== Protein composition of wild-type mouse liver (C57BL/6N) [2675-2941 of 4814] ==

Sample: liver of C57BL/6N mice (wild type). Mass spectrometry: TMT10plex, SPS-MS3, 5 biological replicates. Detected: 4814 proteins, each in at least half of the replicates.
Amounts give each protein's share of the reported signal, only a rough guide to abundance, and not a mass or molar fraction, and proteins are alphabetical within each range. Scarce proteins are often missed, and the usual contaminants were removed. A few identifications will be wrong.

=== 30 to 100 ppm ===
{"gene": "Ang", "protein_id": "P21570", "description": "Angiogenin"}
{"gene": "Atg16l1", "protein_id": "Q8C0J2", "description": "Autophagy-related protein 16-1"}
{"gene": "Bag4", "protein_id": "Q8CI61", "description": "BAG family molecular chaperone regulator 4"}
{"gene": "Bcap29", "protein_id": "Q61334", "description": "B-cell receptor-associated protein 29"}
{"gene": "Bcl2l13", "protein_id": "P59017", "description": "Bcl-2-like protein 13"}
{"gene": "Birc6", "protein_id": "O88738", "description": "Dual E2 ubiquitin-conjugating enzyme/E3 ubiquitin-protein ligase BIRC6"}
{"gene": "Bola2", "protein_id": "Q8BGS2", "description": "BolA-like protein 2"}
{"gene": "Brap", "protein_id": "Q99MP8", "description": "BRCA1-associated protein"}
{"gene": "Cab39l", "protein_id": "Q9DB16", "description": "Calcium-binding protein 39-like"}
{"gene": "Cdc42ep4", "protein_id": "Q9JM96", "description": "Cdc42 effector protein 4"}
{"gene": "Ceacam1", "protein_id": "P31809", "description": "Cell adhesion molecule CEACAM1"}
{"gene": "Cert1", "protein_id": "Q9EQG9", "description": "Ceramide transfer protein"}
{"gene": "Cirbp", "protein_id": "P60824", "description": "Cold-inducible RNA-binding protein"}
{"gene": "Cops8", "protein_id": "Q8VBV7", "description": "COP9 signalosome complex subunit 8"}
{"gene": "Cpeb4", "protein_id": "Q7TN98", "description": "Cytoplasmic polyadenylation element-binding protein 4"}
{"gene": "Cpn2", "protein_id": "Q9DBB9", "description": "Carboxypeptidase N subunit 2"}
{"gene": "Csnk1a1", "protein_id": "Q8BK63", "description": "Casein kinase I isoform alpha"}
{"gene": "Cul1", "protein_id": "Q9WTX6", "description": "Cullin-1"}
{"gene": "Dusp23", "protein_id": "Q6NT99", "description": "Dual specificity protein phosphatase 23"}
{"gene": "Ebp", "protein_id": "P70245", "description": "3-beta-hydroxysteroid-Delta(8),Delta(7)-isomerase"}
{"gene": "Fam98a", "protein_id": "Q3TJZ6", "description": "Protein FAM98A"}
{"gene": "Flad1", "protein_id": "Q8R123", "description": "FAD synthase"}
{"gene": "Glb1", "protein_id": "P23780", "description": "Beta-galactosidase"}
{"gene": "Gnl3", "protein_id": "Q8CI11", "description": "Guanine nucleotide-binding protein-like 3"}
{"gene": "Grb14", "protein_id": "Q9JLM9", "description": "Growth factor receptor-bound protein 14"}
{"gene": "Gvin1", "protein_id": "Q80SU7", "description": "Interferon-induced very large GTPase 1"}
{"gene": "H2-Aa", "protein_id": "P14434", "description": "H-2 class II histocompatibility antigen, A-B alpha chain"}
{"gene": "Hdhd5", "protein_id": "Q91WM2", "description": "Haloacid dehalogenase-like hydrolase domain-containing 5"}
{"gene": "Htra2", "protein_id": "Q9JIY5", "description": "Serine protease HTRA2, mitochondrial"}
{"gene": "Ilf2", "protein_id": "Q9CXY6", "description": "Interleukin enhancer-binding factor 2"}
{"gene": "Ilkap", "protein_id": "Q8R0F6", "description": "Integrin-linked kinase-associated serine/threonine phosphatase 2C"}
{"gene": "Khdrbs3", "protein_id": "Q9R226", "description": "KH domain-containing, RNA-binding, signal transduction-associated protein 3"}
{"gene": "Kif3a", "protein_id": "P28741", "description": "Kinesin-like protein KIF3A"}
{"gene": "Krr1", "protein_id": "Q8BGA5", "description": "KRR1 small subunit processome component homolog"}
{"gene": "Lsg1", "protein_id": "Q3UM18", "description": "Large subunit GTPase 1 homolog"}
{"gene": "Lsm7", "protein_id": "Q9CQQ8", "description": "U6 snRNA-associated Sm-like protein LSm7"}
{"gene": "Mgmt", "protein_id": "P26187", "description": "Methylated-DNA--protein-cysteine methyltransferase"}
{"gene": "Mipep", "protein_id": "A6H611", "description": "Mitochondrial intermediate peptidase"}
{"gene": "Mmrn2", "protein_id": "A6H6E2", "description": "Multimerin-2"}
{"gene": "Mrpl24", "protein_id": "Q9CQ06", "description": "Large ribosomal subunit protein uL24m"}
{"gene": "Mvk", "protein_id": "Q9R008", "description": "Mevalonate kinase"}
{"gene": "Ncbp2", "protein_id": "Q9CQ49", "description": "Nuclear cap-binding protein subunit 2"}
{"gene": "Nceh1", "protein_id": "Q8BLF1", "description": "Neutral cholesterol ester hydrolase 1"}
{"gene": "Nfib", "protein_id": "P97863", "description": "Nuclear factor 1 B-type"}
{"gene": "Nifk", "protein_id": "Q91VE6", "description": "MKI67 FHA domain-interacting nucleolar phosphoprotein"}
{"gene": "P06330", "protein_id": "P06330", "description": "Ig heavy chain V region AC38 205.12"}
{"gene": "Parn", "protein_id": "Q8VDG3", "description": "Poly(A)-specific ribonuclease PARN"}
{"gene": "Pcmtd1", "protein_id": "P59913", "description": "Protein-L-isoaspartate O-methyltransferase domain-containing protein 1"}
{"gene": "Pik3c2a", "protein_id": "Q61194", "description": "Phosphatidylinositol 4-phosphate 3-kinase C2 domain-containing subunit alpha"}
{"gene": "Plbd2", "protein_id": "Q3TCN2", "description": "Putative phospholipase B-like 2"}
{"gene": "Plcb3", "protein_id": "P51432", "description": "1-phosphatidylinositol 4,5-bisphosphate phosphodiesterase beta-3"}
{"gene": "Ppox", "protein_id": "P51175", "description": "Protoporphyrinogen oxidase"}
{"gene": "Prp4k", "protein_id": "Q61136", "description": "Serine/threonine-protein kinase PRP4 homolog"}
{"gene": "Rabl6", "protein_id": "Q5U3K5", "description": "Rab-like protein 6"}
{"gene": "Rarres2", "protein_id": "Q9DD06", "description": "Retinoic acid receptor responder protein 2"}
{"gene": "Rbm7", "protein_id": "Q9CQT2", "description": "RNA-binding protein 7"}
{"gene": "Rbmxl1", "protein_id": "Q91VM5", "description": "RNA binding motif protein, X-linked-like-1"}
{"gene": "Rbsn", "protein_id": "Q80Y56", "description": "Rabenosyn-5"}
{"gene": "Rrp1", "protein_id": "P56183", "description": "Ribosomal RNA processing protein 1 homolog A"}
{"gene": "Serhl", "protein_id": "Q9EPB5", "description": "Serine hydrolase-like protein"}
{"gene": "Sh3bp2", "protein_id": "Q06649", "description": "SH3 domain-binding protein 2"}
{"gene": "Sirt3", "protein_id": "Q8R104", "description": "NAD-dependent protein deacetylase sirtuin-3"}
{"gene": "Slc39a7", "protein_id": "Q31125", "description": "Zinc transporter SLC39A7"}
{"gene": "Snrpe", "protein_id": "P62305", "description": "Small nuclear ribonucleoprotein E"}
{"gene": "Srgap2", "protein_id": "Q91Z67", "description": "SLIT-ROBO Rho GTPase-activating protein 2"}
{"gene": "Srm", "protein_id": "Q64674", "description": "Spermidine synthase"}
{"gene": "Stk3", "protein_id": "Q9JI10", "description": "Serine/threonine-protein kinase 3"}
{"gene": "Tango2", "protein_id": "P54797", "description": "Transport and Golgi organization 2 homolog"}
{"gene": "Tdrd7", "protein_id": "Q8K1H1", "description": "Tudor domain-containing protein 7"}
{"gene": "Tgfbi", "protein_id": "P82198", "description": "Transforming growth factor-beta-induced protein ig-h3"}
{"gene": "Thoc1", "protein_id": "Q8R3N6", "description": "THO complex subunit 1"}
{"gene": "Timm8b", "protein_id": "P62077", "description": "Mitochondrial import inner membrane translocase subunit Tim8 B"}
{"gene": "Tmf1", "protein_id": "B9EKI3", "description": "TATA element modulatory factor"}
{"gene": "Tp53bp2", "protein_id": "Q8CG79", "description": "Apoptosis-stimulating of p53 protein 2"}
{"gene": "Tra2a", "protein_id": "Q6PFR5", "description": "Transformer-2 protein homolog alpha"}
{"gene": "Trim12c", "protein_id": "D3Z3L3", "description": "Tripartite motif-containing 12C"}
{"gene": "Tstd1", "protein_id": "E9PY03", "description": "Thiosulfate sulfurtransferase (rhodanese)-like domain containing 1"}
{"gene": "Ttc9c", "protein_id": "Q810A3", "description": "Tetratricopeptide repeat protein 9C"}
{"gene": "Usp4", "protein_id": "P35123", "description": "Ubiquitin carboxyl-terminal hydrolase 4"}
{"gene": "Vps26a", "protein_id": "P40336", "description": "Vacuolar protein sorting-associated protein 26A"}
{"gene": "Vps37b", "protein_id": "Q8R0J7", "description": "Vacuolar protein sorting-associated protein 37B"}
{"gene": "Wars2", "protein_id": "Q9CYK1", "description": "Tryptophan--tRNA ligase, mitochondrial"}
{"gene": "Wbp2", "protein_id": "P97765", "description": "WW domain-binding protein 2"}
{"gene": "Wdr20", "protein_id": "Q3UWE6", "description": "WD repeat-containing protein 20"}
{"gene": "Wtap", "protein_id": "Q9ER69", "description": "Pre-mRNA-splicing regulator WTAP"}
{"gene": "Xpnpep3", "protein_id": "B7ZMP1", "description": "Xaa-Pro aminopeptidase 3"}
{"gene": "Yy1", "protein_id": "Q00899", "description": "Transcriptional repressor protein YY1"}
{"gene": "Zfyve1", "protein_id": "Q810J8", "description": "Zinc finger FYVE domain-containing protein 1"}
{"gene": "Zranb2", "protein_id": "Q9R020", "description": "Zinc finger Ran-binding domain-containing protein 2"}

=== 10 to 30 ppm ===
{"gene": "Aars2", "accession": "Q14CH7", "protein_name": "Alanine--tRNA ligase, mitochondrial"}
{"gene": "Abcb10", "accession": "Q9JI39", "protein_name": "ATP-binding cassette sub-family B member 10, mitochondrial"}
{"gene": "Abcg2", "accession": "Q7TMS5", "protein_name": "Broad substrate specificity ATP-binding cassette transporter ABCG2"}
{"gene": "Adgrl2", "accession": "Q8JZZ7", "protein_name": "Adhesion G protein-coupled receptor L2"}
{"gene": "Adnp", "accession": "Q9Z103", "protein_name": "Activity-dependent neuroprotector homeobox protein"}
{"gene": "Aftph", "accession": "Q80WT5", "protein_name": "Aftiphilin"}
{"gene": "Agrn", "accession": "A2ASQ1", "protein_name": "Agrin"}
{"gene": "Agt", "accession": "P11859", "protein_name": "Angiotensinogen"}
{"gene": "Akr1b8", "accession": "P45377", "protein_name": "Aldose reductase-related protein 2"}
{"gene": "Akt2", "accession": "Q60823", "protein_name": "RAC-beta serine/threonine-protein kinase"}
{"gene": "Alas1", "accession": "Q8VC19", "protein_name": "5-aminolevulinate synthase, non-specific, mitochondrial"}
{"gene": "Alkbh3", "accession": "Q8K1E6", "protein_name": "Alpha-ketoglutarate-dependent dioxygenase alkB homolog 3"}
{"gene": "Alkbh5", "accession": "Q3TSG4", "protein_name": "RNA demethylase ALKBH5"}
{"gene": "Ampd2", "accession": "Q9DBT5", "protein_name": "AMP deaminase 2"}
{"gene": "Ankle2", "accession": "Q6P1H6", "protein_name": "Ankyrin repeat and LEM domain-containing protein 2"}
{"gene": "Aprt", "accession": "P08030", "protein_name": "Adenine phosphoribosyltransferase"}
{"gene": "Arl6ip5", "accession": "Q8R5J9", "protein_name": "PRA1 family protein 3"}
{"gene": "Ascc3", "accession": "E9PZJ8", "protein_name": "Activating signal cointegrator 1 complex subunit 3"}
{"gene": "Atp6v0a1", "accession": "Q9Z1G4", "protein_name": "V-type proton ATPase 116 kDa subunit a 1"}
{"gene": "Azgp1", "accession": "Q64726", "protein_name": "Zinc-alpha-2-glycoprotein"}
{"gene": "Bnip1", "accession": "Q6QD59", "protein_name": "Vesicle transport protein SEC20"}
{"gene": "Brd2", "accession": "Q7JJ13", "protein_name": "Bromodomain-containing protein 2"}
{"gene": "Casp6", "accession": "O08738", "protein_name": "Caspase-6"}
{"gene": "Cc2d1a", "accession": "Q8K1A6", "protein_name": "Coiled-coil and C2 domain-containing protein 1A"}
{"gene": "Cd1d2/Cd1d1", "accession": "P11610", "protein_name": "Antigen-presenting glycoprotein CD1d2"}
{"gene": "Cebpa", "accession": "P53566", "protein_name": "CCAAT/enhancer-binding protein alpha"}
{"gene": "Cfhr4", "accession": "E9PUM5", "protein_name": "Complement factor H-related 4"}
{"gene": "Ciapin1", "accession": "Q8WTY4", "protein_name": "Anamorsin"}
{"gene": "Colgalt1", "accession": "Q8K297", "protein_name": "Procollagen galactosyltransferase 1"}
{"gene": "Commd2", "accession": "Q8BXC6", "protein_name": "COMM domain-containing protein 2"}
{"gene": "Cryl1", "accession": "Q99KP3", "protein_name": "Lambda-crystallin homolog"}
{"gene": "Csnk2a2", "accession": "O54833", "protein_name": "Casein kinase II subunit alpha'"}
{"gene": "Ctbs", "accession": "Q8R242", "protein_name": "Di-N-acetylchitobiase"}
{"gene": "Cutc", "accession": "Q9D8X1", "protein_name": "Copper homeostasis protein cutC homolog"}
{"gene": "Cyp2d9", "accession": "P11714", "protein_name": "Cytochrome P450 2D9"}
{"gene": "Cyp8b1", "accession": "O88962", "protein_name": "7-alpha-hydroxycholest-4-en-3-one 12-alpha-hydroxylase"}
{"gene": "Ddx24", "accession": "Q9ESV0", "protein_name": "ATP-dependent RNA helicase DDX24"}
{"gene": "Ddx39a", "accession": "Q8VDW0", "protein_name": "ATP-dependent RNA helicase DDX39A"}
{"gene": "Dhrs7", "accession": "Q9CXR1", "protein_name": "Dehydrogenase/reductase SDR family member 7"}
{"gene": "Dhx38", "accession": "Q80X98", "protein_name": "Pre-mRNA-splicing factor ATP-dependent RNA helicase PRP16"}
{"gene": "Dlg5", "accession": "E9Q9R9", "protein_name": "Disks large homolog 5"}
{"gene": "Dnajb6", "accession": "O54946", "protein_name": "DnaJ homolog subfamily B member 6"}
{"gene": "Dock7", "accession": "Q8R1A4", "protein_name": "Dedicator of cytokinesis protein 7"}
{"gene": "Dsc2", "accession": "P55292", "protein_name": "Desmocollin-2"}
{"gene": "Emc3", "accession": "Q99KI3", "protein_name": "ER membrane protein complex subunit 3"}
{"gene": "Exoc8", "accession": "Q6PGF7", "protein_name": "Exocyst complex component 8"}
{"gene": "Exosc5", "accession": "Q9CRA8", "protein_name": "Exosome complex component RRP46"}
{"gene": "F5", "accession": "O88783", "protein_name": "Coagulation factor V"}
{"gene": "Fxn", "accession": "O35943", "protein_name": "Frataxin, mitochondrial"}
{"gene": "Gab1", "accession": "Q9QYY0", "protein_name": "GRB2-associated-binding protein 1"}
{"gene": "Gadd45gip1", "accession": "Q9CR59", "protein_name": "Large ribosomal subunit protein mL64"}
{"gene": "Gar1", "accession": "Q9CY66", "protein_name": "H/ACA ribonucleoprotein complex subunit 1"}
{"gene": "Gfpt1", "accession": "P47856", "protein_name": "Glutamine--fructose-6-phosphate aminotransferase [isomerizing] 1"}
{"gene": "Gga1", "accession": "Q8R0H9", "protein_name": "ADP-ribosylation factor-binding protein GGA1"}
{"gene": "Ggcx", "accession": "Q9QYC7", "protein_name": "Vitamin K-dependent gamma-carboxylase"}
{"gene": "Gipc1", "accession": "Q9Z0G0", "protein_name": "PDZ domain-containing protein GIPC1"}
{"gene": "Glrx", "accession": "Q9QUH0", "protein_name": "Glutaredoxin-1"}
{"gene": "Gpam", "accession": "Q61586", "protein_name": "Glycerol-3-phosphate acyltransferase 1, mitochondrial"}
{"gene": "Hccs", "accession": "P53702", "protein_name": "Holocytochrome c-type synthase"}
{"gene": "Hdgfl3", "accession": "Q9JMG7", "protein_name": "Hepatoma-derived growth factor-related protein 3"}
{"gene": "Hmga1", "accession": "P17095", "protein_name": "High mobility group protein HMG-I/HMG-Y"}
{"gene": "Ifit3", "accession": "Q64345", "protein_name": "Interferon-induced protein with tetratricopeptide repeats 3"}
{"gene": "Ikbkg", "accession": "O88522", "protein_name": "NF-kappa-B essential modulator"}
{"gene": "Irf2bp2", "accession": "E9Q1P8", "protein_name": "Interferon regulatory factor 2-binding protein 2"}
{"gene": "Irgm2", "accession": "A0A140LIF8", "protein_name": "Immunity-related GTPase family M protein 2"}
{"gene": "Isg15", "accession": "Q64339", "protein_name": "Ubiquitin-like protein ISG15"}
{"gene": "Kdm1a", "accession": "Q6ZQ88", "protein_name": "Lysine-specific histone demethylase 1A"}
{"gene": "Kdm3b", "accession": "Q6ZPY7", "protein_name": "Lysine-specific demethylase 3B"}
{"gene": "Klhdc4", "accession": "Q921I2", "protein_name": "Kelch domain-containing protein 4"}
{"gene": "Kpna4", "accession": "O35343", "protein_name": "Importin subunit alpha-3"}
{"gene": "Lcat", "accession": "P16301", "protein_name": "Phosphatidylcholine-sterol acyltransferase"}
{"gene": "Leo1", "accession": "Q5XJE5", "protein_name": "RNA polymerase-associated protein LEO1"}
{"gene": "Lgals8", "accession": "Q9JL15", "protein_name": "Galectin-8"}
{"gene": "Lrrc57", "accession": "Q9D1G5", "protein_name": "Leucine-rich repeat-containing protein 57"}
{"gene": "Lsm14a", "accession": "Q8K2F8", "protein_name": "Protein LSM14 homolog A"}
{"gene": "Maip1", "accession": "Q8BHE8", "protein_name": "m-AAA protease-interacting protein 1, mitochondrial"}
{"gene": "Man2a1", "accession": "P27046", "protein_name": "Alpha-mannosidase 2"}
{"gene": "Mark3", "accession": "Q03141", "protein_name": "MAP/microtubule affinity-regulating kinase 3"}
{"gene": "Mepce", "accession": "Q8K3A9", "protein_name": "7SK snRNA methylphosphate capping enzyme"}
{"gene": "Mgll", "accession": "O35678", "protein_name": "Monoglyceride lipase"}
{"gene": "Morf4l1", "accession": "P60762", "protein_name": "Mortality factor 4-like protein 1"}
{"gene": "Mphosph10", "accession": "Q810V0", "protein_name": "U3 small nucleolar ribonucleoprotein protein MPP10"}
{"gene": "Mrpl42", "accession": "Q9CPV3", "protein_name": "Large ribosomal subunit protein mL42"}
{"gene": "Mrpl47", "accession": "Q8K2Y7", "protein_name": "Large ribosomal subunit protein uL29m"}
{"gene": "Mrps18b", "accession": "Q99N84", "protein_name": "Small ribosomal subunit protein mS40"}
{"gene": "Mrto4", "accession": "Q9D0I8", "protein_name": "mRNA turnover protein 4 homolog"}
{"gene": "Ncbp3", "accession": "Q8BZR9", "protein_name": "Nuclear cap-binding protein subunit 3"}
{"gene": "Ndrg1", "accession": "Q62433", "protein_name": "Protein NDRG1"}
{"gene": "Nid2", "accession": "O88322", "protein_name": "Nidogen-2"}
{"gene": "Nme3", "accession": "Q9WV85", "protein_name": "Nucleoside diphosphate kinase 3"}
{"gene": "Nosip", "accession": "Q9D6T0", "protein_name": "Nitric oxide synthase-interacting protein"}
{"gene": "Nsa2", "accession": "Q9CR47", "protein_name": "Ribosome biogenesis protein NSA2 homolog"}
{"gene": "Nsd3", "accession": "Q6P2L6", "protein_name": "Histone-lysine N-methyltransferase NSD3"}
{"gene": "Nt5dc1", "accession": "Q8C5P5", "protein_name": "5'-nucleotidase domain-containing protein 1"}
{"gene": "Ogt", "accession": "Q8CGY8", "protein_name": "UDP-N-acetylglucosamine--peptide N-acetylglucosaminyltransferase 110 kDa subunit"}
{"gene": "Oxnad1", "accession": "Q8VE38", "protein_name": "Oxidoreductase NAD-binding domain-containing protein 1"}
{"gene": "P4ha1", "accession": "Q60715", "protein_name": "Prolyl 4-hydroxylase subunit alpha-1"}
{"gene": "Pabpn1", "accession": "Q8CCS6", "protein_name": "Polyadenylate-binding protein 2"}
{"gene": "Pak4", "accession": "Q8BTW9", "protein_name": "Serine/threonine-protein kinase PAK 4"}
{"gene": "Parp4", "accession": "E9PYK3", "protein_name": "Protein mono-ADP-ribosyltransferase PARP4"}
{"gene": "Pdcd10", "accession": "Q8VE70", "protein_name": "Programmed cell death protein 10"}
{"gene": "Peak1", "accession": "Q69Z38", "protein_name": "Inactive tyrosine-protein kinase PEAK1"}
{"gene": "Pepd", "accession": "Q11136", "protein_name": "Xaa-Pro dipeptidase"}
{"gene": "Pex6", "accession": "Q99LC9", "protein_name": "Peroxisomal ATPase PEX6"}
{"gene": "Phf3", "accession": "B2RQG2", "protein_name": "PHD finger protein 3"}
{"gene": "Plekhf2", "accession": "Q91WB4", "protein_name": "Pleckstrin homology domain-containing family F member 2"}
{"gene": "Ppie", "accession": "Q9QZH3", "protein_name": "Peptidyl-prolyl cis-trans isomerase E"}
{"gene": "Ppm1f", "accession": "Q8CGA0", "protein_name": "Protein phosphatase 1F"}
{"gene": "Ppp2r5a", "accession": "Q6PD03", "protein_name": "Serine/threonine-protein phosphatase 2A 56 kDa regulatory subunit alpha isoform"}
{"gene": "Ppp6r1", "accession": "Q7TSI3", "protein_name": "Serine/threonine-protein phosphatase 6 regulatory subunit 1"}
{"gene": "Ppp6r2", "accession": "Q8R3Q2", "protein_name": "Serine/threonine-protein phosphatase 6 regulatory subunit 2"}
{"gene": "Prrc2b", "accession": "Q7TPM1", "protein_name": "Protein PRRC2B"}
{"gene": "Psd3", "accession": "Q2PFD7", "protein_name": "PH and SEC7 domain-containing protein 3"}
{"gene": "Ptpa", "accession": "P58389", "protein_name": "Serine/threonine-protein phosphatase 2A activator"}
{"gene": "Q8K039", "accession": "Q8K039", "protein_name": "Uncharacterized protein KIAA1143 homolog"}
{"gene": "Ralb", "accession": "Q9JIW9", "protein_name": "Ras-related protein Ral-B"}
{"gene": "Rars2", "accession": "Q3U186", "protein_name": "Probable arginine--tRNA ligase, mitochondrial"}
{"gene": "Rbm27", "accession": "Q5SFM8", "protein_name": "RNA-binding protein 27"}
{"gene": "Rbp4", "accession": "Q00724", "protein_name": "Retinol-binding protein 4"}
{"gene": "Rcn3", "accession": "Q8BH97", "protein_name": "Reticulocalbin-3"}
{"gene": "Rexo2", "accession": "Q9D8S4", "protein_name": "Oligoribonuclease, mitochondrial"}
{"gene": "Rfk", "accession": "Q8CFV9", "protein_name": "Riboflavin kinase"}
{"gene": "Ring1", "accession": "O35730", "protein_name": "E3 ubiquitin-protein ligase RING1"}
{"gene": "Rnf113a2", "accession": "Q14B01", "protein_name": "Ring finger protein 113A2"}
{"gene": "Rrp1b", "accession": "Q91YK2", "protein_name": "Ribosomal RNA processing protein 1 homolog B"}
{"gene": "Rsrc2", "accession": "A2RTL5", "protein_name": "Arginine/serine-rich coiled-coil protein 2"}
{"gene": "Rtn4", "accession": "Q99P72", "protein_name": "Reticulon-4"}
{"gene": "S100a16", "accession": "Q9D708", "protein_name": "Protein S100-A16"}
{"gene": "Scaf8", "accession": "Q6DID3", "protein_name": "SR-related and CTD-associated factor 8"}
{"gene": "Secisbp2l", "accession": "Q6A098", "protein_name": "Selenocysteine insertion sequence-binding protein 2-like"}
{"gene": "Serpinb9", "accession": "O08797", "protein_name": "Leukocyte elastase inhibitor"}
{"gene": "Serpind1", "accession": "P49182", "protein_name": "Heparin cofactor 2"}
{"gene": "Setd3", "accession": "Q91WC0", "protein_name": "Actin-histidine N-methyltransferase"}
{"gene": "Sf3b5", "accession": "Q923D4", "protein_name": "Splicing factor 3B subunit 5"}
{"gene": "Sh2b1", "accession": "Q91ZM2", "protein_name": "SH2B adapter protein 1"}
{"gene": "Slc2a2", "accession": "P14246", "protein_name": "Solute carrier family 2, facilitated glucose transporter member 2"}
{"gene": "Smoc1", "accession": "Q8BLY1", "protein_name": "SPARC-related modular calcium-binding protein 1"}
{"gene": "Snrpg", "accession": "P62309", "protein_name": "Small nuclear ribonucleoprotein G"}
{"gene": "Snx15", "accession": "Q91WE1", "protein_name": "Sorting nexin-15"}
{"gene": "Spag7", "accession": "Q7TNE3", "protein_name": "Sperm-associated antigen 7"}
{"gene": "Spast", "accession": "Q9QYY8", "protein_name": "Spastin"}
{"gene": "Spcs2", "accession": "Q9CYN2", "protein_name": "Signal peptidase complex subunit 2"}
{"gene": "Srxn1", "accession": "Q9D975", "protein_name": "Sulfiredoxin-1"}
{"gene": "Ssr3", "accession": "Q9DCF9", "protein_name": "Translocon-associated protein subunit gamma"}
{"gene": "Stag1", "accession": "Q9D3E6", "protein_name": "Cohesin subunit SA-1"}
{"gene": "Stard13", "accession": "Q923Q2", "protein_name": "StAR-related lipid transfer protein 13"}
{"gene": "Stat5b", "accession": "P42232", "protein_name": "Signal transducer and activator of transcription 5B"}
{"gene": "Stt3b", "accession": "Q3TDQ1", "protein_name": "Dolichyl-diphosphooligosaccharide--protein glycosyltransferase subunit STT3B"}
{"gene": "Sugp1", "accession": "Q8CH02", "protein_name": "SURP and G-patch domain-containing protein 1"}
{"gene": "Sumo1", "accession": "P63166", "protein_name": "Small ubiquitin-related modifier 1"}
{"gene": "Tacc1", "accession": "Q6Y685", "protein_name": "Transforming acidic coiled-coil-containing protein 1"}
{"gene": "Tapt1", "accession": "Q4VBD2", "protein_name": "Transmembrane anterior posterior transformation protein 1"}
{"gene": "Tarbp2", "accession": "P97473", "protein_name": "RISC-loading complex subunit TARBP2"}
{"gene": "Timm50", "accession": "Q9D880", "protein_name": "Mitochondrial import inner membrane translocase subunit TIM50"}
{"gene": "Tnc", "accession": "Q80YX1", "protein_name": "Tenascin"}
{"gene": "Top3b", "accession": "Q9Z321", "protein_name": "DNA topoisomerase 3-beta-1"}
{"gene": "Tor1aip2", "accession": "Q8BYU6", "protein_name": "Torsin-1A-interacting protein 2"}
{"gene": "Trappc12", "accession": "Q8K2L8", "protein_name": "Trafficking protein particle complex subunit 12"}
{"gene": "Trim21", "accession": "Q62191", "protein_name": "E3 ubiquitin-protein ligase TRIM21"}
{"gene": "Trir", "accession": "Q9D735", "protein_name": "Telomerase RNA component interacting RNase"}
{"gene": "Tsr2", "accession": "Q8C8T8", "protein_name": "Pre-rRNA-processing protein TSR2 homolog"}
{"gene": "Tssc4", "accession": "Q9JHE7", "protein_name": "U5 small nuclear ribonucleoprotein TSSC4"}
{"gene": "Txnrd3", "accession": "Q99MD6", "protein_name": "Thioredoxin reductase 3"}
{"gene": "Ube2l6", "accession": "Q9QZU9", "protein_name": "Ubiquitin/ISG15-conjugating enzyme E2 L6"}
{"gene": "Ublcp1", "accession": "Q8BGR9", "protein_name": "Ubiquitin-like domain-containing CTD phosphatase 1"}
{"gene": "Uri1", "accession": "Q3TLD5", "protein_name": "Unconventional prefoldin RPB5 interactor"}
{"gene": "Usp16", "accession": "Q99LG0", "protein_name": "Ubiquitin carboxyl-terminal hydrolase 16"}
{"gene": "Vps45", "accession": "P97390", "protein_name": "Vacuolar protein sorting-associated protein 45"}
{"gene": "Wdr48", "accession": "Q8BH57", "protein_name": "WD repeat-containing protein 48"}
{"gene": "Ybx3", "accession": "Q9JKB3", "protein_name": "Y-box-binding protein 3"}
{"gene": "Zbp1", "accession": "Q9QY24", "protein_name": "Z-DNA-binding protein 1"}
{"gene": "Zbtb8os", "accession": "Q505B7", "protein_name": "Protein archease"}
{"gene": "Zc3h14", "accession": "Q8BJ05", "protein_name": "Zinc finger CCCH domain-containing protein 14"}
{"gene": "Zhx1", "accession": "P70121", "protein_name": "Zinc fingers and homeoboxes protein 1"}
{"gene": "Zhx3", "accession": "Q8C0Q2", "protein_name": "Zinc fingers and homeoboxes protein 3"}
{"gene": "Zmat2", "accession": "Q9CPW7", "protein_name": "Zinc finger matrin-type protein 2"}
{"gene": "Znf281", "accession": "Q99LI5", "protein_name": "Zinc finger protein 281"}
{"gene": "Znf800", "accession": "Q0VEE6", "protein_name": "Zinc finger protein 800"}